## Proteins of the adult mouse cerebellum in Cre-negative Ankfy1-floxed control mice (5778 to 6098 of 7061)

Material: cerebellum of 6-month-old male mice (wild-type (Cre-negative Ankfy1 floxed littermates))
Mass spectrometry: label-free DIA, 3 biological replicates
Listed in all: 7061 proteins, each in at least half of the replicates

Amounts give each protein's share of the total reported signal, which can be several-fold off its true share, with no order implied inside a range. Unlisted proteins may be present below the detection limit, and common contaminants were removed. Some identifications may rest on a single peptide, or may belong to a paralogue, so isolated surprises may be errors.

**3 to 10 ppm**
Aasdhppt L-aminoadipate-semialdehyde dehydrogenase-phosphopantetheinyl transferase [Q9CQF6]
Aff4 AF4/FMR2 family member 4 [Q9ESC8]
Alpl Alkaline phosphatase, tissue-nonspecific isozyme [P09242]
Arhgap31 Rho GTPase-activating protein 31 [A6X8Z5]
Arhgef40 Rho guanine nucleotide exchange factor 40 [Q3UPH7]
Ascc1 Activating signal cointegrator 1 complex subunit 1 [Q9D8Z1]
Atad2 ATPase family AAA domain-containing protein 2 [Q8CDM1]
Bbs7 BBSome complex member BBS7 [Q8K2G4]
Bicral BRD4-interacting chromatin-remodeling complex-associated protein-like [Q8CHH5]
Bltp2 Bridge-like lipid transfer protein family member 2 [Q5SYL3]
Bmerb1 bMERB domain-containing protein 1 [Q8R1Y2]
Bod1 Biorientation of chromosomes in cell division protein 1 [Q5SQY2]
Brap BRCA1-associated protein [Q99MP8]
Cacng3 Voltage-dependent calcium channel gamma-3 subunit [Q9JJV5]
Casp9 Caspase-9 [Q8C3Q9]
Ccdc167 Coiled-coil domain-containing protein 167 [Q9D162]
Cd9 CD9 antigen [P40240]
Celsr2 Cadherin EGF LAG seven-pass G-type receptor 2 [Q9R0M0]
Chn1 N-chimaerin [Q91V57]
Cln8 Protein CLN8 [Q9QUK3]
Cmss1 Protein CMSS1 [Q9CZT6]
Col12a1 Collagen alpha-1(XII) chain [Q60847]
Cox19 Cytochrome c oxidase assembly protein COX19 [Q8K0C8]
Cth Cystathionine gamma-lyase [Q8VCN5]
Cwc22 Pre-mRNA-splicing factor CWC22 homolog [Q8C5N3]
Cyb5r4 Cytochrome b5 reductase 4 [Q3TDX8]
Dab2 Disabled homolog 2 [P98078]
Dcp2 m7GpppN-mRNA hydrolase [Q9CYC6]
Decr2 Peroxisomal 2,4-dienoyl-CoA reductase [(3E)-enoyl-CoA-producing] [Q9WV68]
Dnajb5 DnaJ homolog subfamily B member 5 [O89114]
Dnajc30 DnaJ homolog subfamily C member 30, mitochondrial [P59041]
Dop1b Protein DOP1B [Q3UHQ6]
Drp2 Dystrophin-related protein 2 [Q05AA6]
Dtnbp1 Dysbindin [Q91WZ8]
Dzip3 E3 ubiquitin-protein ligase DZIP3 [Q7TPV2]
Enpp1 Ectonucleotide pyrophosphatase/phosphodiesterase family member 1 [P06802]
Epc1 Enhancer of polycomb homolog 1 [Q8C9X6]
Epc2 Enhancer of polycomb homolog 2 [Q8C0I4]
Ephb3 Ephrin type-B receptor 3 [P54754]
Ess2 Splicing factor ESS-2 homolog [O70279]
Exosc10 Exosome complex component 10 [P56960]
Exosc7 Exosome complex exonuclease RRP42 [Q9D0M0]
F13a1 Coagulation factor XIII A chain [Q8BH61]
Fez2 Fasciculation and elongation protein zeta-2 [Q6TYB5]
Fgd1 FYVE, RhoGEF and PH domain-containing protein 1 [P52734]
Fgfr2 Fibroblast growth factor receptor 2 [P21803]
Flnc Filamin-C [Q8VHX6]
Fmo1 Flavin-containing monooxygenase 1 [P50285]
Fnbp4 Formin-binding protein 4 [Q6ZQ03]
Focad Focadhesin [A2AKG8]
Frmpd4 FERM and PDZ domain-containing protein 4 [A2AFR3]
Frs3 Fibroblast growth factor receptor substrate 3 [Q91WJ0]
Gabrg1 Gamma-aminobutyric acid receptor subunit gamma-1 [Q9R0Y8]
Gfm2 Ribosome-releasing factor 2, mitochondrial [Q8R2Q4]
Gfra2 GDNF family receptor alpha-2 [O08842]
Gramd1a Protein Aster-A [Q8VEF1]
Grk6 G protein-coupled receptor kinase 6 [O70293]
Gtf2e2 General transcription factor IIE subunit 2 [Q9D902]
Hace1 E3 ubiquitin-protein ligase HACE1 [Q3U0D9]
Hdac3 Histone deacetylase 3 [O88895]
Heph Hephaestin [Q9Z0Z4]
Hivep2 Transcription factor HIVEP2 [Q3UHF7]
Hltf Helicase-like transcription factor [Q6PCN7]
Hmgcs2 Hydroxymethylglutaryl-CoA synthase, mitochondrial [P54869]
Hmgn3 High mobility group nucleosome-binding domain-containing protein 3 [Q9DCB1]
Ifitm10 Interferon-induced transmembrane protein 10 [Q8BR26]
Il33 Interleukin-33 [Q8BVZ5]
Ints1 Integrator complex subunit 1 [Q6P4S8]
Ints4 Integrator complex subunit 4 [Q8CIM8]
Jpt2 Jupiter microtubule associated homolog 2 [Q6PGH2]
Kcmf1 E3 ubiquitin-protein ligase KCMF1 [Q80UY2]
Kcnc4 Voltage-gated potassium channel KCNC4 [Q8R1C0]
Kcnh1 Voltage-gated delayed rectifier potassium channel KCNH1 [Q60603]
Kcnj11 ATP-sensitive inward rectifier potassium channel 11 [Q61743]
Kcnk3 Potassium channel subfamily K member 3 [O35111]
Kctd21 BTB/POZ domain-containing protein KCTD21 [Q3URF8]
Keap1 Kelch-like ECH-associated protein 1 [Q9Z2X8]
Kifc2 Kinesin-like protein KIFC2 [O08672]
Kin DNA/RNA-binding protein KIN17 [Q8K339]
Kmt2d Histone-lysine N-methyltransferase 2D [Q6PDK2]
Large1 Xylosyl- and glucuronyltransferase LARGE1 [Q9Z1M7]
Lmf2 Lipase maturation factor 2 [Q8C3X8]
Lrp1b Low-density lipoprotein receptor-related protein 1B [Q9JI18]
Luzp2 Leucine zipper protein 2 [Q8BGY3]
Lypd1 Ly6/PLAUR domain-containing protein 1 [Q8BLC3]
Lyrm7 Complex III assembly factor LYRM7 [Q9DA03]
Maf1 Repressor of RNA polymerase III transcription MAF1 homolog [Q9D0U6]
Man2b2 Epididymis-specific alpha-mannosidase [O54782]
Mbd1 Methyl-CpG-binding domain protein 1 [Q9Z2E2]
Mcur1 Mitochondrial calcium uniporter regulator 1 [Q9CXD6]
Med18 Mediator of RNA polymerase II transcription subunit 18 [Q9CZ82]
Megf8 Multiple epidermal growth factor-like domains protein 8 [P60882]
Mest Mesoderm-specific transcript protein [Q07646]
Mettl1 tRNA (guanine-N(7)-)-methyltransferase [Q9Z120]
Mrpl33 Large ribosomal subunit protein bL33m [Q9CQP0]
Mrpl48 Large ribosomal subunit protein mL48 [Q8JZS9]
Mrps11 Small ribosomal subunit protein uS11m [Q9DCA2]
Mt2 Metallothionein-2 [P02798]
Mtif2 Translation initiation factor IF-2, mitochondrial [Q91YJ5]
Mtmr10 Myotubularin-related protein 10 [Q7TPM9]
Mul1 Mitochondrial ubiquitin ligase activator of NFKB 1 [Q8VCM5]
Myo10 Unconventional myosin-X [F8VQB6]
Myt1 Myelin transcription factor 1 [Q8CFC2]
Nap1l1 Nucleosome assembly protein 1-like 1 [P28656]
Neu3 Sialidase-3 [Q9JMH7]
Neurod1 Neurogenic differentiation factor 1 [Q60867]
Nfya Nuclear transcription factor Y subunit alpha [P23708]
Ngef Ephexin-1 [Q8CHT1]
Nhsl1 NHS-like protein 1 [Q8CAF4]
Npdc1 Neural proliferation differentiation and control protein 1 [Q64322]
Nprl3 GATOR1 complex protein NPRL3 [Q8VIJ8]
Nrg2 Pro-neuregulin-2, membrane-bound isoform [P56974]
Nsd2 Histone-lysine N-methyltransferase NSD2 [Q8BVE8]
Optn Optineurin [Q8K3K8]
Ormdl1 ORM1-like protein 1 [Q921I0]
Otud7a OTU domain-containing protein 7A [Q8R554]
P4htm Transmembrane prolyl 4-hydroxylase [Q8BG58]
Parp3 Protein mono-ADP-ribosyltransferase PARP3 [Q3ULW8]
Pcbp4 Poly(rC)-binding protein 4 [P57724]
Pcmtd2 Protein-L-isoaspartate O-methyltransferase domain-containing protein 2 [Q8BHD8]
Pip4p1 Type 1 phosphatidylinositol 4,5-bisphosphate 4-phosphatase [Q3TWL2]
Pja1 E3 ubiquitin-protein ligase Praja-1 [O55176]
Pkp3 Plakophilin-3 [Q9QY23]
Plcd3 1-phosphatidylinositol 4,5-bisphosphate phosphodiesterase delta-3 [Q8K2J0]
Plekhh3 Pleckstrin homology domain-containing family H member 3 [Q8VCE9]
Plxna2 Plexin-A2 [P70207]
Polg2 DNA polymerase subunit gamma-2 [Q9QZM2]
Polr2e DNA-directed RNA polymerases I, II, and III subunit RPABC1 [Q80UW8]
Polr2l DNA-directed RNA polymerases I, II, and III subunit RPABC5 [P62876]
Pop4 Ribonuclease P protein subunit p29 [Q9CR08]
Ppil2 RING-type E3 ubiquitin-protein ligase PPIL2 [Q9D787]
Ppp1r37 Protein phosphatase 1 regulatory subunit 37 [Q8BKR5]
Ppp4r1 Serine/threonine-protein phosphatase 4 regulatory subunit 1 [Q8K2V1]
Prkci Protein kinase C iota type [Q62074]
Prpf39 Pre-mRNA-processing factor 39 [Q8K2Z2]
Prps2 Ribose-phosphate pyrophosphokinase 2 [Q9CS42]
Ptpn3 Tyrosine-protein phosphatase non-receptor type 3 [A2ALK8]
Pum2 Pumilio homolog 2 [Q80U58]
Q8BN57 Protein C3orf33 homolog
Q9CWB7 Glutaredoxin-like protein C5orf63 homolog
Qsox2 Sulfhydryl oxidase 2 [Q3TMX7]
Rad50 DNA repair protein RAD50 [P70388]
Rbmx2 RNA-binding motif protein, X-linked 2 [Q8R0F5]
Rcbtb2 RCC1 and BTB domain-containing protein 2 [Q99LJ7]
Rdh10 Retinol dehydrogenase 10 [Q8VCH7]
Rgl2 Ral guanine nucleotide dissociation stimulator-like 2 [Q61193]
Rhod Rho-related GTP-binding protein RhoD [P97348]
Ric3 Protein RIC-3 [Q8BPM6]
Rmnd5a E3 ubiquitin-protein ligase RMND5A [Q80YQ8]
Rnaseh2a Ribonuclease H2 subunit A [Q9CWY8]
Robo2 Roundabout homolog 2 [Q7TPD3]
Rora Nuclear receptor ROR-alpha [P51448]
Rpl7l1 Large ribosomal subunit protein uL30-like 1 [Q9D8M4]
Rpusd2 Pseudouridylate synthase RPUSD2 [Q149F1]
Rtn2 Reticulon-2 [O70622]
Rtn4rl1 Reticulon-4 receptor-like 1 [Q8K0S5]
Rundc3b RUN domain-containing protein 3B [Q6PDC0]
Rxrb Retinoic acid receptor RXR-beta [P28704]
Samd4a Protein Smaug homolog 1 [Q8CBY1]
Scyl3 Protein-associating with the carboxyl-terminal domain of ezrin [Q9DBQ7]
Sema4g Semaphorin-4G [Q9WUH7]
Serinc5 Serine incorporator 5 [Q8BHJ6]
Sesn3 Sestrin-3 [Q9CYP7]
Shisa9 Protein shisa-9 [Q9CZN4]
Shpk Sedoheptulokinase [Q9D5J6]
Sipa1l2 Signal-induced proliferation-associated 1-like protein 2 [Q80TE4]
Slc25a24 Mitochondrial adenyl nucleotide antiporter SLC25A24 [Q8BMD8]
Slc38a7 Sodium-coupled neutral amino acid transporter 7 [Q8BWH0]
Smg5 Nonsense-mediated mRNA decay factor SMG5 [Q6ZPY2]
Snx19 Sorting nexin-19 [Q6P4T1]
Snx25 Sorting nexin-25 [Q3ZT31]
Snx32 Sorting nexin-32 [Q80ZJ7]
Spats2 Spermatogenesis-associated serine-rich protein 2 [Q8K1N4]
Specc1l Cytospin-A [Q2KN98]
Spry4 Protein sprouty homolog 4 [Q9WTP2]
Srbd1 S1 RNA-binding domain-containing protein 1 [Q497V5]
Srxn1 Sulfiredoxin-1 [Q9D975]
Stambp STAM-binding protein [Q9CQ26]
Stk4 Serine/threonine-protein kinase 4 [Q9JI11]
Swi5 DNA repair protein SWI5 homolog [Q8K3D3]
Synpo2 Synaptopodin-2 [Q91YE8]
Tanc2 Protein TANC2 [A2A690]
Tarbp2 RISC-loading complex subunit TARBP2 [P97473]
Tbc1d22a TBC1 domain family member 22A [Q8R5A6]
Tfap2b Transcription factor AP-2-beta [Q61313]
Thumpd3 tRNA (guanine(6)-N(2))-methyltransferase THUMP3 [P97770]
Timm17a Mitochondrial import inner membrane translocase subunit Tim17-A [Q9Z0V8]
Tm6sf1 Transmembrane 6 superfamily member 1 [P58749]
Tmem161b Transmembrane protein 161B [Q8C2L6]
Tmem63a Mechanosensitive cation channel TMEM63A [Q91YT8]
Traf7 E3 ubiquitin-protein ligase TRAF7 [Q922B6]
Tram1 Translocating chain-associated membrane protein 1 [Q91V04]
Trim8 E3 ubiquitin-protein ligase TRIM8 [Q99PJ2]
Unk RING finger protein unkempt homolog [Q8BL48]
Vangl2 Vang-like protein 2 [Q91ZD4]
Vav3 Guanine nucleotide exchange factor VAV3 [Q9R0C8]
Vwa7 von Willebrand factor A domain-containing protein 7 [Q9JHA8]
Xpo6 Exportin-6 [Q924Z6]
Zfpm2 Zinc finger protein ZFPM2 [Q8CCH7]

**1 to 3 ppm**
Ace2 Angiotensin-converting enzyme 2 [Q8R0I0]
Acsm5 Acyl-coenzyme A synthetase ACSM5, mitochondrial [Q8BGA8]
Amd2 S-adenosylmethionine decarboxylase proenzyme 2 [D3Z6H8]
Amigo1 Amphoterin-induced protein 1 [Q80ZD8]
Amz2 Archaemetzincin-2 [Q400C8]
Ankrd44 Serine/threonine-protein phosphatase 6 regulatory ankyrin repeat subunit B [B2RXR6]
Ap5z1 AP-5 complex subunit zeta-1 [Q3U829]
Arhgap20 Rho GTPase-activating protein 20 [Q6IFT4]
Armh4 Armadillo-like helical domain-containing protein 4 [Q8BT18]
Arrb2 Beta-arrestin-2 [Q91YI4]
Astn1 Astrotactin-1 [Q61137]
Azi2 5-azacytidine-induced protein 2 [Q9QYP6]
Bcl9l B-cell CLL/lymphoma 9-like protein [Q67FY2]
Card19 Caspase recruitment domain-containing protein 19 [Q9D1I2]
Cavin3 Caveolae-associated protein 3 [Q91VJ2]
Cdk13 Cyclin-dependent kinase 13 [Q69ZA1]
Ciao2b Cytosolic iron-sulfur assembly component 2B [Q9D187]
Ctnnbip1 Beta-catenin-interacting protein 1 [Q9JJN6]
Ctso Cathepsin O [Q8BM88]
Cxadr Coxsackievirus and adenovirus receptor homolog [P97792]
Ddx3y ATP-dependent RNA helicase DDX3Y [Q62095]
Ddx49 Probable ATP-dependent RNA helicase DDX49 [Q4FZF3]
Dhfr Dihydrofolate reductase [P00375]
Dhps Deoxyhypusine synthase [Q3TXU5]
Dnajc18 DnaJ homolog subfamily C member 18 [Q9CZJ9]
Dync2h1 Cytoplasmic dynein 2 heavy chain 1 [Q45VK7]
Ebna1bp2 Probable rRNA-processing protein EBP2 [Q9D903]
Eml5 Echinoderm microtubule-associated protein-like 5 [Q8BQM8]
Espn Espin [Q9ET47]
Evi5 Ecotropic viral integration site 5 protein [P97366]
Fbxl15 F-box/LRR-repeat protein 15 [Q91W61]
Fchsd2 F-BAR and double SH3 domains protein 2 [Q3USJ8]
Fgfr1 Fibroblast growth factor receptor 1 [P16092]
Fig4 Polyphosphoinositide phosphatase [Q91WF7]
Fut11 GDP-fucose protein O-fucosyltransferase 4 [Q8BHC9]
Gab2 GRB2-associated-binding protein 2 [Q9Z1S8]
Gbp2 Guanylate-binding protein 2 [Q9Z0E6]
Gnl2 Nucleolar GTP-binding protein 2 [Q99LH1]
Gnpnat1 Glucosamine 6-phosphate N-acetyltransferase [Q9JK38]
Golm2 Protein GOLM2 [Q6P2L7]
Gpn1 GPN-loop GTPase 1 [Q8VCE2]
Grin2d Glutamate receptor ionotropic, NMDA 2D [Q03391]
Hexd Hexosaminidase D [Q3U4H6]
Insyn1 Inhibitory synaptic factor 1 [Q8CD60]
Itgb1bp1 Integrin beta-1-binding protein 1 [O35671]
Kansl2 KAT8 regulatory NSL complex subunit 2 [Q8BQR4]
Kat2b Histone acetyltransferase KAT2B [Q9JHD1]
Kcna3 Potassium voltage-gated channel subfamily A member 3 [P16390]
Kpna2 Importin subunit alpha-1 [P52293]
Lipe Hormone-sensitive lipase [P54310]
Lrp11 Low-density lipoprotein receptor-related protein 11 [Q8CB67]
Lrrk2 Leucine-rich repeat serine/threonine-protein kinase 2 [Q5S006]
Magi3 Membrane-associated guanylate kinase, WW and PDZ domain-containing protein 3 [Q9EQJ9]
Mapk14 Mitogen-activated protein kinase 14 [P47811]
Mast4 Microtubule-associated serine/threonine-protein kinase 4 [Q811L6]
Mau2 MAU2 chromatid cohesion factor homolog [Q9D2X5]
Med8 Mediator of RNA polymerase II transcription subunit 8 [Q9D7W5]
Mef2a Myocyte-specific enhancer factor 2A [Q60929]
Mindy3 Ubiquitin carboxyl-terminal hydrolase MINDY-3 [Q9CV28]
Nek3 Serine/threonine-protein kinase Nek3 [Q9R0A5]
Neurl4 Neuralized-like protein 4 [Q5NCX5]
Nol12 Nucleolar protein 12 [Q8BG17]
Nsd3 Histone-lysine N-methyltransferase NSD3 [Q6P2L6]
Nudt12 NAD-capped RNA hydrolase NUDT12 [Q9DCN1]
Otx2 Homeobox protein OTX2 [P80206]
Pak4 Serine/threonine-protein kinase PAK 4 [Q8BTW9]
Pank3 Pantothenate kinase 3 [Q8R2W9]
Paqr8 Membrane progestin receptor beta [Q80ZE5]
Paqr9 Membrane progesterone receptor epsilon [Q6TCG2]
Pcnx3 Pecanex-like protein 3 [Q8VI59]
Phyh Phytanoyl-CoA dioxygenase, peroxisomal [O35386]
Pik3c2a Phosphatidylinositol 4-phosphate 3-kinase C2 domain-containing subunit alpha [Q61194]
Plxna3 Plexin-A3 [P70208]
Poglut3 Protein O-glucosyltransferase 3 [G5E897]
Prmt7 Protein arginine N-methyltransferase 7 [Q922X9]
Prr12 Proline-rich protein 12 [E9PYL2]
Ptcd1 Pentatricopeptide repeat-containing protein 1, mitochondrial [Q8C2E4]
Q0VG49 Uncharacterized protein C15orf61 homolog
Q80WR5 UPF0688 protein C1orf174 homolog
Rcl1 RNA 3'-terminal phosphate cyclase-like protein [Q9JJT0]
Rcor1 REST corepressor 1 [Q8CFE3]
Rfc4 Replication factor C subunit 4 [Q99J62]
Ror2 Tyrosine-protein kinase transmembrane receptor ROR2 [Q9Z138]
Rps26 Small ribosomal subunit protein eS26 [P62855]
Rrm1 Ribonucleoside-diphosphate reductase large subunit [P07742]
Scamp2 Secretory carrier-associated membrane protein 2 [Q9ERN0]
Selenof Selenoprotein F [Q9ERR7]
Serinc3 Serine incorporator 3 [Q9QZI9]
Sgsm3 Small G protein signaling modulator 3 [Q8VCZ6]
Slc24a3 Sodium/potassium/calcium exchanger 3 [Q99PD7]
Slc35d1 Nucleotide sugar transporter SLC35D1 [A2AKQ0]
Smarcad1 SWI/SNF-related matrix-associated actin-dependent regulator of chromatin subfamily A containing DEAD/H box 1 [Q04692]
Smg6 Telomerase-binding protein EST1A [P61406]
Smg9 Nonsense-mediated mRNA decay factor SMG9 [Q9DB90]
Spock3 Testican-3 [Q8BKV0]
Sspn Sarcospan [Q62147]
Steep1 STING ER exit protein [Q8VDP2]
Sts Steryl-sulfatase [P50427]
Styxl2 Serine/threonine/tyrosine-interacting-like protein 2 [Q148W8]
Taf1 Transcription initiation factor TFIID subunit 1 [Q80UV9]
Taf13 Transcription initiation factor TFIID subunit 13 [P61216]
Taf5 Transcription initiation factor TFIID subunit 5 [Q8C092]
Tbc1d9 TBC1 domain family member 9 [Q3UYK3]
Tbl1xr1 F-box-like/WD repeat-containing protein TBL1XR1 [Q8BHJ5]
Tdrd7 Tudor domain-containing protein 7 [Q8K1H1]
Tenm2 Teneurin-2 [Q9WTS5]
Thbd Thrombomodulin [P15306]
Tmem51 Transmembrane protein 51 [Q99LG1]
Tmf1 TATA element modulatory factor [B9EKI3]
Tmlhe Trimethyllysine dioxygenase, mitochondrial [Q91ZE0]
Tnk2 Activated CDC42 kinase 1 [O54967]
Traf6 TNF receptor-associated factor 6 [P70196]
Trim25 E3 ubiquitin/ISG15 ligase TRIM25 [Q61510]
Trim62 E3 ubiquitin-protein ligase TRIM62 [Q80V85]
Tsen15 tRNA-splicing endonuclease subunit Sen15 [Q8R3W5]
Ubap1 Ubiquitin-associated protein 1 [Q8BH48]
Uck2 Uridine-cytidine kinase 2 [Q99PM9]
Urgcp Up-regulator of cell proliferation [Q5NCI0]
Usp54 Ubiquitin carboxyl-terminal hydrolase 54 [Q8BL06]
Wdr4 tRNA (guanine-N(7)-)-methyltransferase non-catalytic subunit WDR4 [Q9EP82]
Zc3h6 Zinc finger CCCH domain-containing protein 6 [Q8BYK8]
Zfp37 Zinc finger protein 37 [P17141]